## Secreted proteins of Achromobacter xylosoxidans Ax4 grown in LB medium [1-251 of 502]

Culture supernatants of the Achromobacter xylosoxidans strain Ax4 grown in rich LB broth were precipitated with trichloroacetic acid to collect the proteins that the bacterium releases. A. xylosoxidans is an emerging opportunistic pathogen in cystic fibrosis airways. It carries a type VI secretion system (T6SS), a contractile nanomachine that fires effector proteins into competing bacteria, and Hcp is the tube protein of that machine, which is released when the system is active.

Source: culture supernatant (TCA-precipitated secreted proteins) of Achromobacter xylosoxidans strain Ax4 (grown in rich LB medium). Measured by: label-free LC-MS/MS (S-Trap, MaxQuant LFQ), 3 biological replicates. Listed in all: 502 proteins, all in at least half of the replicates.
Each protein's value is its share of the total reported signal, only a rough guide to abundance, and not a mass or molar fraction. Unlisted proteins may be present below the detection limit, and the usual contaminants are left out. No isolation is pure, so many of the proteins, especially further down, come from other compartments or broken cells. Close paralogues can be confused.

rank	gene name	name	matched species	share (ppm)	detected in
1	flaA	Flagellin	Alcaligenes xylosoxydans	290000	3/3
2	hlyA	Hemolysin, plasmid	Alcaligenes xylosoxydans	180000	3/3
3	flgL	Hook-filament junction protein	Alcaligenes xylosoxydans	100000	3/3
4	fliD	Flagellar hook-associated protein 2	Alcaligenes xylosoxydans	75000	3/3
5	flgK	Flagellar hook-associated protein 1	Alcaligenes xylosoxydans	67000	3/3
6	ERS369984_01324	Uncharacterized protein	Alcaligenes xylosoxydans	33000	3/3
7	fliK	Flagellar hook-length control protein	Alcaligenes xylosoxydans	21000	3/3
8	flgG_3	Flagellar basal-body rod protein FlgG	Achromobacter xylosoxidans	15000	3/3
9	tufA_1	Elongation factor Tu	Alcaligenes xylosoxydans	14000	3/3
10	ERS369984_04988	Uncharacterized protein	Alcaligenes xylosoxydans	14000	3/3
11	flgE_2	Flagellar hook protein FlgE	Achromobacter xylosoxidans	13000	3/3
12	flgD	Basal-body rod modification protein FlgD	Alcaligenes xylosoxydans	12000	3/3
13	ERS369984_04772	Patatin-like phospholipase	Alcaligenes xylosoxydans	8500	3/3
14	ERS369984_04782	Uncharacterized protein	Alcaligenes xylosoxydans	6400	3/3
15	flgC	Flagellar basal-body rod protein FlgC	Alcaligenes xylosoxydans	5700	3/3
16	flgF	Flagellar basal body protein	Alcaligenes xylosoxydans	5200	3/3
17	fusA_2	Elongation factor G	Alcaligenes xylosoxydans	4900	3/3
18	ERS369984_06095	Outer membrane porin protein BP0840	Alcaligenes xylosoxydans	4800	3/3
19	hcp1	Hemolysin-coregulated protein (Uncharacterized)	Alcaligenes xylosoxydans	4300	3/3
20	flgM	Anti-sigma-28 factor	Alcaligenes xylosoxydans	3400	3/3
21	atpD	ATP synthase subunit beta	Alcaligenes xylosoxydans	3200	3/3
22	groL_2	60 kDa chaperonin	Alcaligenes xylosoxydans	3000	3/3
23	AXYL_03977	Cold-shock DNA-binding domain protein 3	Achromobacter xylosoxidans	2900	3/3
24	AXYL_01480	Alkyl hydroperoxide reductase C	Achromobacter xylosoxidans	2800	3/3
25	ERS369984_03994	Protein of uncharacterized function (DUF3383)	Alcaligenes xylosoxydans	2200	3/3
26	ERS369984_03750	Argininosuccinate lyase	Alcaligenes xylosoxydans	2000	3/3
27	atpA	ATP synthase subunit alpha	Alcaligenes xylosoxydans	2000	3/3
28	dnaK_2	Chaperone protein DnaK	Achromobacter xylosoxidans	1900	3/3
29	rpoC	DNA-directed RNA polymerase subunit beta	Alcaligenes xylosoxydans	1800	3/3
30	ompV	Outer membrane protein ompV	Alcaligenes xylosoxydans	1800	3/3
31	rpoB	DNA-directed RNA polymerase subunit beta	Alcaligenes xylosoxydans	1700	3/3
32	braC_8	Leucine-, isoleucine-, valine-, threonine-, and alanine-binding protein	Alcaligenes xylosoxydans	1600	3/3
33	ERS369984_03995	Protein of uncharacterized function (DUF3277)	Alcaligenes xylosoxydans	1500	3/3
34	BIZ92_22605	ABC transporter substrate-binding protein	Alcaligenes xylosoxydans	1500	3/3
35	braC_4	Branched-chain amino acid ABC transporter substrate-binding protein	Alcaligenes xylosoxydans	1300	3/3
36	ERS369984_04481	Domain of uncharacterized function (DUF1983)	Alcaligenes xylosoxydans	1300	3/3
37	pnp	Polyribonucleotide nucleotidyltransferase	Achromobacter xylosoxidans	1200	3/3
38	braC_7	Leucine-, isoleucine-, valine-, threonine-, and alanine-binding protein	Alcaligenes xylosoxydans	1200	3/3
39	AXYL_04263	Filamentous hemagglutinin family N-terminal domain protein 1	Achromobacter xylosoxidans	1100	3/3
40	nrdA	Ribonucleoside-diphosphate reductase	Alcaligenes xylosoxydans	1100	3/3
41	BIZ92_17065	Type III secretion needle MxiH like	Alcaligenes xylosoxydans	1100	3/3
42	rplA	50S ribosomal protein L1	Achromobacter xylosoxidans	1100	3/3
43	rplC	50S ribosomal protein L3	Alcaligenes xylosoxydans	1100	3/3
44	rpsA	30S ribosomal protein S1	Alcaligenes xylosoxydans	1000	3/3
45	sucC	Succinate--CoA ligase	Alcaligenes xylosoxydans	1000	3/3
46	ERS369984_03632	Argininosuccinate lyase	Alcaligenes xylosoxydans	990	3/3
47	etfA_2	Electron transfer flavoprotein large subunit	Achromobacter xylosoxidans	980	3/3
48	epd	Glyceraldehyde-3-phosphate dehydrogenase	Alcaligenes xylosoxydans	940	3/3
49	ERS369984_02591	Uncharacterized protein	Alcaligenes xylosoxydans	930	3/3
50	mdh_2	Malate dehydrogenase	Alcaligenes xylosoxydans	900	3/3
51	glnH_1	Glutamine-binding periplasmic protein	Alcaligenes xylosoxydans	880	3/3
52	futA1	Iron ABC transporter substrate-binding protein	Alcaligenes xylosoxydans	870	3/3
53	tig	Trigger factor	Alcaligenes xylosoxydans	860	3/3
54	sucA	Oxoglutarate dehydrogenase (succinyl-transferring)	Alcaligenes xylosoxydans	860	3/3
55	rpsI	30S ribosomal protein S9	Achromobacter xylosoxidans	810	3/3
56	ERS369984_04790	Type III secretion apparatus protein, YscI/HrpB, C-terminal domain	Alcaligenes xylosoxydans	790	3/3
57	gltA	Citrate synthase	Alcaligenes xylosoxydans	750	3/3
58	O9570_08650	Amino acid ABC transporter substrate-binding protein	Alcaligenes xylosoxydans	730	3/3
59	rplX	50S ribosomal protein L24	Achromobacter xylosoxidans	690	3/3
60	mdxE	Maltodextrin-binding protein mdxE	Alcaligenes xylosoxydans	690	3/3
61	sucD	Succinate--CoA ligase	Alcaligenes xylosoxydans	680	3/3
62	AXYL_00915	Extra-cytoplasmic solute receptor family protein 18	Achromobacter xylosoxidans	660	3/3
63	rplB	50S ribosomal protein L2	Alcaligenes xylosoxydans	640	3/3
64	carB	Carbamoyl-phosphate synthase large chain	Achromobacter xylosoxidans	640	3/3
65	xylF	D-xylose-binding periplasmic protein	Alcaligenes xylosoxydans	630	2/3
66	rplF	50S ribosomal protein L6	Alcaligenes xylosoxydans	590	3/3
67	sodB_1	Superoxide dismutase	Alcaligenes xylosoxydans	570	3/3
68	rpoA	DNA-directed RNA polymerase subunit alpha	Achromobacter xylosoxidans	570	3/3
69	lpdV	Dihydrolipoyl dehydrogenase	Alcaligenes xylosoxydans	550	3/3
70	lpd_1	Dihydrolipoyl dehydrogenase	Alcaligenes xylosoxydans	550	3/3
71	rplY	50S ribosomal protein L25	Alcaligenes xylosoxydans	550	3/3
72	tolB	Tol-Pal system protein TolB	Alcaligenes xylosoxydans	540	3/3
73	acnB	Aconitate hydratase B	Achromobacter xylosoxidans	540	3/3
74	ERS369984_04489	Phage tail assembly chaperone	Alcaligenes xylosoxydans	520	3/3
75	gabD_4	NAD-dependent succinate-semialdehyde dehydrogenase	Alcaligenes xylosoxydans	490	3/3
76	rplK	50S ribosomal protein L11	Achromobacter xylosoxidans	490	3/3
77	rpsH	30S ribosomal protein S8	Alcaligenes xylosoxydans	490	3/3
78	ERS369984_04796	Uncharacterized protein	Alcaligenes xylosoxydans	470	3/3
79	ERS369984_01887	Flagellar protein FlaG	Alcaligenes xylosoxydans	440	3/3
80	efp	Elongation factor P	Alcaligenes xylosoxydans	440	3/3
81	rpsD	30S ribosomal protein S4	Alcaligenes xylosoxydans	430	3/3
82	rplO	50S ribosomal protein L15	Alcaligenes xylosoxydans	430	3/3
83	azu-1	Azurin	Alcaligenes xylosoxydans	420	3/3
84	pal	Peptidoglycan-associated protein	Alcaligenes xylosoxydans	410	3/3
85	argC_2	N-acetyl-gamma-glutamyl-phosphate reductase	Achromobacter xylosoxidans	410	3/3
86	braC_14	Leucine-, isoleucine-, valine-, threonine-, and alanine-binding protein	Achromobacter xylosoxidans	410	3/3
87	amnC_2	2-aminomuconic 6-semialdehyde dehydrogenase	Alcaligenes xylosoxydans	400	3/3
88	sucB_2	Dihydrolipoyllysine-residue succinyltransferase component of 2-oxoglutarate dehydrogenase complex	Alcaligenes xylosoxydans	400	3/3
89	infB	Translation initiation factor IF-2	Alcaligenes xylosoxydans	400	3/3
90	purA	Adenylosuccinate synthetase	Achromobacter xylosoxidans	390	3/3
91	eno	Enolase	Achromobacter xylosoxidans	390	3/3
92	fliE	Flagellar hook-basal body complex protein FliE	Alcaligenes xylosoxydans	380	3/3
93	AL504_24850	Amino acid ABC transporter substrate-binding protein	Alcaligenes xylosoxydans	370	3/3
94	ppsA	Phosphoenolpyruvate synthase	Achromobacter xylosoxidans	370	3/3
95	citB_1	Aconitate hydratase	Alcaligenes xylosoxydans	370	3/3
96	rpsP	30S ribosomal protein S16	Alcaligenes xylosoxydans	360	3/3
97	AXYL_05860	Peptidyl-prolyl cis-trans isomerase C	Achromobacter xylosoxidans	350	3/3
98	paaK_2	Phenylacetate-coenzyme A ligase	Alcaligenes xylosoxydans	350	3/3
99	tyrB	Aminotransferase	Alcaligenes xylosoxydans	340	3/3
100	thlA_3	Acetyl-CoA acetyltransferase	Alcaligenes xylosoxydans	340	3/3
101	BIZ92_07625	ABC transporter substrate-binding protein	Alcaligenes xylosoxydans	340	3/3
102	rplU	50S ribosomal protein L21	Alcaligenes xylosoxydans	340	3/3
103	ptpA	Prolyl tripeptidyl peptidase	Alcaligenes xylosoxydans	340	3/3
104	ppiB	Peptidyl-prolyl cis-trans isomerase	Alcaligenes xylosoxydans	330	3/3
105	gdhA_1	Glutamate dehydrogenase	Alcaligenes xylosoxydans	330	3/3
106	rplS	50S ribosomal protein L19	Achromobacter xylosoxidans	320	3/3
107	tsf	Elongation factor Ts	Alcaligenes xylosoxydans	320	3/3
108	rpsE	30S ribosomal protein S5	Alcaligenes xylosoxydans	320	3/3
109	fliC_2	Flagellin	Alcaligenes xylosoxydans	300	3/3
110	aceE_3	Pyruvate dehydrogenase E1 component	Alcaligenes xylosoxydans	300	3/3
111	ERS369984_03317	Uncharacterized protein conserved in bacteria	Alcaligenes xylosoxydans	300	3/3
112	rplI	50S ribosomal protein L9	Achromobacter xylosoxidans	300	3/3
113	yobA	Copper resistance protein CopC	Alcaligenes xylosoxydans	300	3/3
114	rpmA	50S ribosomal protein L27	Alcaligenes xylosoxydans	300	3/3
115	nuoG	NADH-quinone oxidoreductase	Achromobacter xylosoxidans	300	3/3
116	hpd	4-hydroxyphenylpyruvate dioxygenase	Alcaligenes xylosoxydans	300	3/3
117	azu	Azurin	Alcaligenes xylosoxydans	300	3/3
118	fabG_32	3-oxoacyl-[acyl-carrier-protein] reductase	Alcaligenes xylosoxydans	290	3/3
119	ERS369984_04719	Valyl-tRNA synthetase	Achromobacter xylosoxidans	290	3/3
120	rplE	50S ribosomal protein L5	Alcaligenes xylosoxydans	290	3/3
121	ERS369984_04781	Type III secretion regulator YopN/LcrE/InvE/MxiC	Alcaligenes xylosoxydans	280	3/3
122	guaB	Inosine-5-monophosphate dehydrogenase	Alcaligenes xylosoxydans	280	3/3
123	flgB_2	Flagellar basal body rod protein FlgB	Alcaligenes xylosoxydans	280	3/3
124	ERS369984_01750	Argininosuccinate lyase	Achromobacter xylosoxidans	280	3/3
125	peb1A_3	Amino acid ABC transporter substrate-binding protein	Alcaligenes xylosoxydans	280	3/3
126	ilvD_2	Dihydroxy-acid dehydratase	Alcaligenes xylosoxydans	280	3/3
127	gsiB_5	Glutathione-binding protein gsiB	Alcaligenes xylosoxydans	270	3/3
128	mmsA_2	Methylmalonate-semialdehyde dehydrogenase [acylating]	Achromobacter xylosoxidans	270	3/3
129	pcaF_2	3-oxoadipyl-CoA thiolase	Alcaligenes xylosoxydans	270	3/3
130	atpC	ATP synthase epsilon chain	Alcaligenes xylosoxydans	270	3/3
131	ERS369984_05921	Leucine ABC transporter subunit substrate-binding protein LivK	Alcaligenes xylosoxydans	270	3/3
132	secB	Protein-export protein SecB	Achromobacter xylosoxidans	270	3/3
133	ERS369984_05828	Argininosuccinate lyase	Alcaligenes xylosoxydans	270	3/3
134	dksA	RNA polymerase-binding transcription factor DksA	Achromobacter xylosoxidans	270	3/3
135	recA	Protein RecA	Achromobacter xylosoxidans	260	3/3
136	slyB	Glycine zipper 2TM domain-containing protein	Alcaligenes xylosoxydans	260	3/3
137	purL	Phosphoribosylformylglycinamidine synthase	Alcaligenes xylosoxydans	260	3/3
138	maeB_1	NADP-dependent malic enzyme	Alcaligenes xylosoxydans	250	3/3
139	metQ_3	D-methionine-binding lipoprotein metQ	Alcaligenes xylosoxydans	250	3/3
140	accC_2	Biotin carboxylase	Alcaligenes xylosoxydans	250	3/3
141	groS	10 kDa chaperonin	Achromobacter xylosoxidans	240	3/3
142	scoA_1	Probable succinyl-CoA:3-ketoacid-coenzyme A transferase subunit A	Alcaligenes xylosoxydans	240	3/3
143	rplD	50S ribosomal protein L4	Alcaligenes xylosoxydans	240	3/3
144	acsA_1	Acetyl-coenzyme A synthetase	Alcaligenes xylosoxydans	240	3/3
145	rne	Ribonuclease E	Achromobacter xylosoxidans	240	3/3
146	mreB	Cell shape-determining protein MreB	Achromobacter xylosoxidans	240	3/3
147	uvrA_2	Excinuclease ABC subunit A	Achromobacter xylosoxidans	230	3/3
148	trxB2	Thioredoxin reductase	Achromobacter xylosoxidans	230	3/3
149	alaS_2	Alanine--tRNA ligase	Alcaligenes xylosoxydans	230	3/3
150	flgJ	Muramidase FlgJ	Alcaligenes xylosoxydans	220	3/3
151	pheT	Phenylalanine--tRNA ligase beta subunit	Alcaligenes xylosoxydans	220	3/3
152	typA	50S ribosomal subunit assembly factor BipA	Alcaligenes xylosoxydans	220	3/3
153	adhT_1	Alcohol dehydrogenase	Alcaligenes xylosoxydans	220	3/3
154	rpsL	30S ribosomal protein S12	Achromobacter xylosoxidans	220	3/3
155	argD_1	Acetylornithine aminotransferase	Alcaligenes xylosoxydans	220	3/3
156	uspE	Universal stress protein E	Alcaligenes xylosoxydans	220	3/3
157	rho	Transcription termination factor Rho	Alcaligenes xylosoxydans	210	3/3
158	bamA	Outer membrane protein assembly factor BamA	Achromobacter xylosoxidans	210	3/3
159	purH	Bifunctional purine biosynthesis protein PurH	Achromobacter xylosoxidans	210	3/3
160	proS	Proline--tRNA ligase	Alcaligenes xylosoxydans	210	3/3
161	ERS369984_04005	Phage Tail Collar Domain	Alcaligenes xylosoxydans	200	3/3
162	glnA_1	Glutamine synthetase	Alcaligenes xylosoxydans	200	3/3
163	dapD_2	2,3,4,5-tetrahydropyridine-2,6-dicarboxylate N-succinyltransferase	Alcaligenes xylosoxydans	200	3/3
164	thlA_2	Acetyl-CoA acetyltransferase	Alcaligenes xylosoxydans	200	3/3
165	yggG_3	Peptidase	Alcaligenes xylosoxydans	190	3/3
166	dppA_1	Dipeptide-binding protein	Achromobacter xylosoxidans	190	3/3
167	fabG3	3-alpha-(Or 20-beta)-hydroxysteroid dehydrogenase	Alcaligenes xylosoxydans	190	3/3
168	gyrA	DNA gyrase subunit A	Achromobacter xylosoxidans	190	3/3
169	ERS369984_05402	Argininosuccinate lyase	Achromobacter xylosoxidans	190	3/3
170	AXYL_05708	Rhs element Vgr family protein 3	Achromobacter xylosoxidans	190	3/3
171	nusG	Transcription termination/antitermination protein NusG	Achromobacter xylosoxidans	190	3/3
172	icd_1	Isocitrate dehydrogenase	Achromobacter xylosoxidans	190	3/3
173	pcm1	L-isoaspartyl protein carboxyl methyltransferase	Achromobacter xylosoxidans	190	3/3
174	asd	Aspartate-semialdehyde dehydrogenase	Alcaligenes xylosoxydans	190	3/3
175	BIZ92_22395	Bacterial DNA-binding protein	Alcaligenes xylosoxydans	190	3/3
176	rpmE2	50S ribosomal protein L31 type B	Alcaligenes xylosoxydans	190	3/3
177	bkdB	Dihydrolipoamide acetyltransferase component of pyruvate dehydrogenase complex	Alcaligenes xylosoxydans	180	3/3
178	glyA	Serine hydroxymethyltransferase	Achromobacter xylosoxidans	180	3/3
179	rpsQ	30S ribosomal protein S17	Achromobacter xylosoxidans	180	3/3
180	ERS369984_02773	Uncharacterized protein	Alcaligenes xylosoxydans	180	3/3
181	leuA_1	2-isopropylmalate synthase	Achromobacter xylosoxidans	180	3/3
182	AXYL_00113	Acetyl-CoA acetyltransferase family protein 1	Achromobacter xylosoxidans	180	3/3
183	ctpB	Carboxy-terminal processing protease CtpB	Achromobacter xylosoxidans	180	3/3
184	fabF_1	3-oxoacyl-[acyl-carrier-protein] synthase 2	Alcaligenes xylosoxydans	180	3/3
185	rplN	50S ribosomal protein L14	Achromobacter xylosoxidans	180	3/3
186	ERS369984_04487	Uncharacterized protein	Alcaligenes xylosoxydans	180	3/3
187	rpsF	30S ribosomal protein S6	Alcaligenes xylosoxydans	170	3/3
188	ERS369984_02409	Glutathione-dependent peroxiredoxin	Achromobacter xylosoxidans	170	3/3
189	ERS369984_03366	Outer membrane porin protein BP0840	Alcaligenes xylosoxydans	170	3/3
190	infC	Translation initiation factor IF-3	Alcaligenes xylosoxydans	170	3/3
191	qorA_3	Quinone oxidoreductase 1	Alcaligenes xylosoxydans	170	3/3
192	aspS	Aspartate--tRNA(Asp/Asn) ligase	Alcaligenes xylosoxydans	170	3/3
193	metQ_5	Lipoprotein	Achromobacter xylosoxidans	170	3/3
194	prpC	Citrate synthase	Achromobacter xylosoxidans	160	3/3
195	ERS369984_05408	Uncharacterized iron-regulated protein	Alcaligenes xylosoxydans	160	3/3
196	ahpC	Alkyl hydroperoxide reductase C	Achromobacter xylosoxidans	160	3/3
197	guaA_3	GMP synthase [glutamine-hydrolyzing]	Alcaligenes xylosoxydans	160	3/3
198	rpsC	30S ribosomal protein S3	Alcaligenes xylosoxydans	160	3/3
199	gyrB	DNA gyrase subunit B	Alcaligenes xylosoxydans	160	3/3
200	AXYL_05916	General L-amino acid-binding periplasmic protein AapJ 4	Achromobacter xylosoxidans	160	3/3
201	fabG_9	3-oxoacyl-[acyl-carrier-protein] reductase FabG	Alcaligenes xylosoxydans	160	3/3
202	yicI	Alpha-xylosidase	Alcaligenes xylosoxydans	150	3/3
203	accA1_3	Acetyl-/propionyl-coenzyme A carboxylase alpha chain	Alcaligenes xylosoxydans	150	3/3
204	modA	Molybdate-binding periplasmic protein	Alcaligenes xylosoxydans	150	3/3
205	thrS	Threonine--tRNA ligase	Alcaligenes xylosoxydans	150	3/3
206	ERS369984_06009	Urea ABC transporter, urea binding protein	Alcaligenes xylosoxydans	150	3/3
207	htpG	Chaperone protein HtpG	Achromobacter xylosoxidans	150	3/3
208	ompW	Outer membrane protein W	Alcaligenes xylosoxydans	150	3/3
209	suhB_3	Inositol-1-monophosphatase	Alcaligenes xylosoxydans	150	3/3
210	hupB	DNA-binding protein HU-beta	Achromobacter xylosoxidans	140	3/3
211	pgk	Phosphoglycerate kinase	Alcaligenes xylosoxydans	140	3/3
212	rplP	50S ribosomal protein L16	Alcaligenes xylosoxydans	140	3/3
213	hldD	ADP-L-glycero-D-manno-heptose-6-epimerase	Alcaligenes xylosoxydans	140	3/3
214	dnaN	Beta sliding clamp	Achromobacter xylosoxidans	140	3/3
215	tktA	Transketolase	Alcaligenes xylosoxydans	140	3/3
216	purD	Phosphoribosylamine--glycine ligase	Achromobacter xylosoxidans	140	3/3
217	gcvP	Glycine dehydrogenase (decarboxylating)	Achromobacter xylosoxidans	130	3/3
218	etfB_2	Electron transfer flavoprotein small subunit	Achromobacter xylosoxidans	130	3/3
219	bkdA1	2-oxoisovalerate dehydrogenase subunit alpha	Alcaligenes xylosoxydans	130	3/3
220	ERS369984_05594	Glycerol-3-phosphate transporter periplasmic binding protein	Alcaligenes xylosoxydans	130	3/3
221	ERS369984_01717	Hybrid peroxiredoxin hyPrx5	Achromobacter xylosoxidans	130	3/3
222	algC_2	Phosphomannomutase/phosphoglucomutase	Alcaligenes xylosoxydans	130	3/3
223	rpsK	30S ribosomal protein S11	Achromobacter xylosoxidans	130	3/3
224	BIZ92_01125	ABC transporter permease	Alcaligenes xylosoxydans	130	3/3
225	greA	Transcription elongation factor GreA	Alcaligenes xylosoxydans	120	3/3
226	ERS369984_04722	2-oxoacid ferredoxin oxidoreductase	Alcaligenes xylosoxydans	120	3/3
227	mucD_1	Periplasmic serine endoprotease DegP-like	Alcaligenes xylosoxydans	120	3/3
228	metK	S-adenosylmethionine synthase	Achromobacter xylosoxidans	120	3/3
229	acrA_3	Acriflavine resistance protein A	Alcaligenes xylosoxydans	120	3/3
230	ydgA_3	Bacterial protein of uncharacterized function (DUF945)	Alcaligenes xylosoxydans	120	3/3
231	ERS369984_01891	Flagellar hook-length control protein FliK	Alcaligenes xylosoxydans	120	3/3
232	icd1	Isocitrate dehydrogenase	Achromobacter xylosoxidans	120	3/3
233	mmsB1	3-hydroxyisobutyrate dehydrogenase	Achromobacter xylosoxidans	120	3/3
234	parC	DNA topoisomerase 4 subunit A	Achromobacter xylosoxidans	120	3/3
235	mdeA_2	Methionine gamma-lyase	Alcaligenes xylosoxydans	120	3/3
236	rpsJ	30S ribosomal protein S10	Achromobacter xylosoxidans	120	3/3
237	dppA_1	ABC transporter substrate-binding protein	Alcaligenes xylosoxydans	120	3/3
238	purM	Phosphoribosylformylglycinamidine cyclo-ligase	Alcaligenes xylosoxydans	120	3/3
239	adoK	Adenosine kinase	Alcaligenes xylosoxydans	120	3/3
240	lon	Lon protease	Alcaligenes xylosoxydans	110	3/3
241	rpsG	30S ribosomal protein S7	Alcaligenes xylosoxydans	110	3/3
242	ERS369984_04780	Uncharacterized protein	Alcaligenes xylosoxydans	110	3/3
243	cspB	Cold shock protein CspB	Achromobacter xylosoxidans	110	3/3
244	lysN_5	2-aminoadipate transaminase	Alcaligenes xylosoxydans	110	3/3
245	rplR	50S ribosomal protein L18	Achromobacter xylosoxidans	110	3/3
246	trxA_1	Thioredoxin	Alcaligenes xylosoxydans	110	3/3
247	pstS_3	Phosphate-binding protein PstS	Alcaligenes xylosoxydans	110	3/3
248	BIZ92_32205	Reactive intermediate/imine deaminase	Alcaligenes xylosoxydans	110	3/3
249	tuaD_1	UDP-glucose 6-dehydrogenase tuaD	Achromobacter xylosoxidans	110	3/3
250	ERS369984_02969	ABC-type taurine transport system, periplasmic component	Alcaligenes xylosoxydans	110	3/3
251	sdhA	Succinate dehydrogenase flavoprotein subunit	Achromobacter xylosoxidans	110	3/3

Flagellar components dominate the top of the list (flagellin, hook-associated proteins, rod and hook proteins), alongside a plasmid-encoded hemolysin and the T6SS tube protein Hcp. Abundant cytoplasmic proteins such as elongation factor Tu, GroEL, DnaK and ATP synthase subunits are also present; these usually reach a supernatant through cell lysis rather than secretion.